Sus scrofa SRPRA – SRP receptor subunit alpha [A0A5G2QKU7]

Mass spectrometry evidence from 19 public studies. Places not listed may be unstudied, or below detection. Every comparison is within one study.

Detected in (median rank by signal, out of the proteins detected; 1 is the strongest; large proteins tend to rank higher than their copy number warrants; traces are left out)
pancreas [rank 410 of 6500 (2 studies, 360 to 460)]
anterior pituitary cells [rank 650 of 6400 (1 study)]
IPEC-J2 cells (Sus scrofa with Salmonella enterica) [rank 500 of 2100 (1 study)]
IPEC-J2 cells [rank 500 of 2000 (1 study)]
ileum [rank 740 of 3300 (1 study)]
stomach fundus [rank 670 of 2400 (1 study)]
liver [rank 1100 of 5600 (1 study)]
stomach pylorus [rank 920 of 3000 (1 study)]
duodenum [rank 1000 of 3500 (1 study)]
jejunum [rank 1000 of 3500 (1 study)]
pancreatic ductal organoids [rank 1700 of 8300 (1 study)]
oocytes [rank 810 of 1700 (1 study)]
pituitary gland [rank 1600 of 6400 (1 study)]
vocal fold [rank 820 of 1600 (1 study)]
cecum [rank 1300 of 3500 (1 study)]
endometrium [rank 1600 of 5100 (1 study)]
granulosa cells [rank 1400 of 3700 (2 studies, 1300 to 1500)]
lung [rank 1900 of 6100 (1 study)]
longissimus dorsi muscle [rank 1800 of 5100 (1 study)]
left ventricle [rank 2200 of 5000 (1 study)]
breast [rank 1500 of 2200 (1 study)]
right atrium [rank 2300 of 5200 (1 study)]
proximal colon [rank 1900 of 3500 (1 study)]
right ventricle [rank 2400 of 5000 (1 study)]
peripheral blood mononuclear cells [rank 1800 of 2800 (1 study)]
left atrium [rank 2500 of 5200 (1 study)]
lung [rank 3100 of 4600 (1 study)]